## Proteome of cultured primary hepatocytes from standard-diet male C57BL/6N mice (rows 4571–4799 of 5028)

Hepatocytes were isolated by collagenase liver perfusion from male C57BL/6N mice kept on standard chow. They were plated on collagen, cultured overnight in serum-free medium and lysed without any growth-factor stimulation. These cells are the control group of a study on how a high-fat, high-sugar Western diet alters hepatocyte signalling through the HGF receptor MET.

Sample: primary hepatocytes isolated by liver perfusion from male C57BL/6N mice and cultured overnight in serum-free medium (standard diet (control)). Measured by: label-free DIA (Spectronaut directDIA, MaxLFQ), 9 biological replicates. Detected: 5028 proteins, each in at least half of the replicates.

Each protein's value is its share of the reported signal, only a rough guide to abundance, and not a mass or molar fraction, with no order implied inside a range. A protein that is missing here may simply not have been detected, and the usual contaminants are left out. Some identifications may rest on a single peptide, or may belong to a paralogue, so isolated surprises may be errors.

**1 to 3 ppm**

- Abcb1b/Abcb1a
- Abcg5
- Ablim1
- Acsm2
- Adam9
- Adar
- Adprm
- Afg2b
- Aftph
- Alg1
- Ampd3
- Amy1
- Apaf1
- Apoa5
- Aqp11
- Aqp8
- Aqr
- Armt1
- Arrb1
- Asdurf
- Atg13
- Atpsckmt
- Atrx
- Bloc1s3
- Bpgm
- C9orf72
- Ca2
- Camk2g
- Casp1
- Cavin2
- Ccdc9
- Cdkal1
- Cers6
- Chlsn
- Ciao2b
- Clasp2
- Clec4f
- Cnot11
- Cops7b
- Cox7b
- Cpn1
- Ctdp1
- Cwc27
- Cybb
- Cyp4f15
- Dapk3
- Dbn1
- Ddah2
- Ddx56
- Dio1
- Dnaaf10
- Dynlt3
- Ecm1
- Eif1ad
- Elovl1
- Eml3
- Epg5
- Epm2a
- Exd2
- Exoc6
- Exog
- F5
- F8a1
- Fabp7
- Fam20c/Fam20a
- Fbxl8
- Fig4
- Fmnl2
- Fnbp1
- Galnt1
- Gatad2b
- Gga2
- Ghdc
- Git2
- Gm49368
- Golga1
- Golm1
- Golt1b
- Gpr182
- Hbb-b2
- Hcls1
- Herpud1
- Hpn
- Hspa12a
- Ifi204
- Ifit2
- Igf2bp2
- Igsf8
- Inpp5f
- Ints4
- Irak4
- Itgb2
- Itpr1
- Kdm3b
- Kdm4b
- Kif1c
- Kifap3
- Lig3
- Limd2
- Llph
- Lxn
- Lyar
- Lyz1
- Lyz2
- Lzic
- Maged1
- Manbal
- Map4k3
- Mapre2
- Marcks
- Mcm6
- Micu2
- Mknk1
- Mnat1
- Mpeg1
- Mpv17l2
- Mrps12
- Mt1
- Mta3
- Mylk
- Myo10
- Nasp
- Nbeal1
- Nckipsd
- Niban1
- Niban2
- Ninj1
- Nip7
- Noc4l
- Nop9
- Notch2
- Nsmce3
- Nudt16l1
- Numa1
- Nup188
- Nup205
- Nup210
- Oard1
- Osbpl3
- Oxr1
- P4ha1
- Pald1
- Parg
- Pde3b
- Pecam1
- Pex10
- Pfkfb2
- Phc3/Phc2
- Pih1d1
- Pip4k2a
- Plac8
- Poglut2
- Polr3c
- Polrmt
- Ppil2
- Prkd2
- Ptcd1
- Pten
- Ptprc
- Rab31
- Ralgps2
- Raly
- Rbm26
- Rbm45
- Rbm7
- Rcn1
- Renbp
- Rfc1
- Rnf149
- Rprd1a
- Rrp1
- Rtf1
- Serf1/Serf2
- Serinc1
- Sfxn3
- Sh3d19
- Shroom1
- Slc17a2
- Slpi
- Smarca4
- Smg9
- Snx16
- Son
- Sorbs3
- Sp1
- Spns1
- Srgap2/Srgap1
- Stab1
- Stx6
- Tagln
- Tbc1d1
- Tbl1xr1
- Tcof1
- Tex10
- Thoc2
- Tln2
- Tmem147
- Tmem87b
- Tomm40l
- Top2b
- Trim21
- Triobp
- Ttc4
- Txnl4b
- Ugt2b37
- Unc93b1
- Uqcc4
- Usp30
- Usp33
- Usp48
- Usp8
- Vps37a
- Vps52
- Wapl
- Wdr82
- Wipi1
- Xab2
- Yes1
- Ythdc2
- Zc3h7a
- Zdhhc21
- Zfand2b
- Zfand3
- Zfp979
- Zfyve16
- Znf830
- Znrf2
- Zswim8
- Zyg11b